**Homo sapiens Protein LTO1 homolog (LTO1)**

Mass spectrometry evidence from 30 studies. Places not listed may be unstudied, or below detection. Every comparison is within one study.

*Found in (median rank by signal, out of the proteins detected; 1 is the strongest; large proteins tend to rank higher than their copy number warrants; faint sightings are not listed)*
• HEK293T cells (Homo sapiens with Severe acute respiratory syndrome coronavirus 2) [rank 2300 of 5200 (1 study)]
• HaCaT cells [rank 3200 of 6600 (1 study)]
• HaCaT cells (Homo sapiens with Human alphaherpesvirus 1) [rank 3700 of 6600 (1 study)]
• HFFF-TERT fibroblasts (Homo sapiens with human cytomegalovirus) [rank 4300 of 7300 (1 study)]
• Huh7 cells [rank 5700 of 10000 (2 studies, 5500 to 5900)]
• induced pluripotent stem cells [rank 5000 of 7900 (1 study)]
• SK-MEL-2 cells [rank 5200 of 8000 (1 study)]
• HCT116 cells [rank 5400 of 7800 (1 study)]
• SW480 cells [rank 5700 of 8200 (2 studies, 5400 to 5900)]
• embryoid bodies [rank 6600 of 9500 (1 study)]

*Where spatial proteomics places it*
• cytosol (UniProt gives nucleus) [HEK293 cells]

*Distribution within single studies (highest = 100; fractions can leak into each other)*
• HCC1937 cells 100, HCC1954 cells 91, HCC1187 cells 89, SK-BR-3 cells 73, down to HCC1569 cells 41
• T47D cells 100, MDA-MB-157 cells 77, CAL-51 cells 76, HCC1143 cells 75, down to SUM149PT cells 52
• MDA-MB-468 cells 100, HCC1937 cells 87, MDA-MB-231 cells 69, HCC1599 cells 69, down to SUM185PE cells 35
• ALL-PO cells 100, TANOUE cells 98, A3 cells 86, Jurkat cells 73, down to NALL-1 cells 31

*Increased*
• human Calu-3 cells; SARS-CoV-2 infection (24 h) vs mock: 1.3× (n=3)
• cultured human cells; covalent PIN1 inhibitor CL41 vs DMSO: 1.3× (n=2)
• human HCT116 colorectal cancer cells; BRG1 knockout after 8 months vs early time point: 1.4× (n=2)
• proliferative early-passage human IMR90 lung fibroblasts; Inflachromene (5 days) vs untreated: quantified only in Inflachromene (n=3)

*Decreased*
• human 1BR3-hTERT immortalized fibroblasts; 6 Gy irradiation (48 h) vs untreated, in PBRM1 knockout cells: 1.6× (n=2)
• human A431 epidermoid carcinoma cells; gefitinib (48 h) vs untreated, both with control siRNA: 1.3× (n=3)
• human A431 epidermoid carcinoma cells; gefitinib (48 h) vs untreated, both with BCL6 siRNA: 1.4× (n=3)
• embryoid bodies differentiated from human hi12 iPSCs vs human hi12 induced pluripotent stem cells; embryoid bodies vs iPSCs: 1.3× (n=3)
• embryoid bodies differentiated from human H9 embryonic stem cells vs human H9 embryonic stem cells; embryoid body differentiation vs undifferentiated stem cells: 1.3× (n=3)
• human HCC827 lung adenocarcinoma cells; gefitinib-resistant HCC827/GR vs parental HCC827: 2.8× (n=3)
• human HCCLM3 hepatocellular carcinoma cells; TGFB1 (10 ng/mL, 48 h) vs untreated: quantified only in untreated (n=3)
• human HCT-116 colon cancer cells; CB039 (24 h) vs DMSO: 1.6× (n=4)
• human HCT-116 colon cancer cells; CB093 (24 h) vs DMSO: 1.6× (n=4)
• proliferative early-passage human IMR90 lung fibroblasts; serum starvation (0.01% FBS, 1 day) vs complete medium: 1.6× (n=3)
• H9 human embryonic stem cells differentiating into induced neurons by NGN2 induction; day 10 vs day 0 of neuronal differentiation: 1.4× (n=2)
• human iPSC-derived cells carrying doxycycline-inducible NGN2, cultured feeder-free; day 14 of neuronal induction vs undifferentiated iPSCs: 2.4× (n=3)
• human MCF7 breast cancer cells; long-term estrogen-deprived (LTED) vs parental, both serum-starved and unstimulated: 4.3× (n=3)
• human MCF7 breast cancer cells; long-term estrogen-deprived (LTED) cells in their own estrogen-free medium vs parental cells in normal medium: 1.6× (n=3)
• human MCF7 breast cancer cells; tamoxifen-resistant (TAMR) cells with 4-hydroxytamoxifen vs parental cells in normal medium: 1.6× (n=3)
• human PANC-1 pancreatic cancer cells; RMC-7977 (168 h) vs DMSO: 1.9× (n=3)
• human PaTu-8988T pancreatic cancer cells; 5 uM brequinar (24 h) vs DMSO: 1.8× (n=3)
• human SW620 colorectal adenocarcinoma cells vs human SW480 colorectal adenocarcinoma cells; SW620 vs SW480 cells: 1.5× (n=3)

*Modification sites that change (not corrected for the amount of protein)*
• S136 phosphorylation (Q8WV07): human retinal pigment epithelial cells; okadaic acid vs untreated: 3.1× higher (n=3)
• S4 phosphorylation (Q8WV07): human DLD-1 cells; 10% serum (10 min) vs untreated: 2.9× lower (n=4)